Title: Cavia porcellus ANK_REP_REGION domain-containing protein (MTPN)

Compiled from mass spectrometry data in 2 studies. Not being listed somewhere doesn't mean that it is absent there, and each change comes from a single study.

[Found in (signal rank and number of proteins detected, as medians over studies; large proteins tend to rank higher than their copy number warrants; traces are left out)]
• sclera  no. 1600 of 6100 (1 study)
• cochlea  no. 830 of 1300 (1 study)
• retina  no. 2000 of 6600 (1 study)
• choroid  no. 2400 of 6700 (1 study)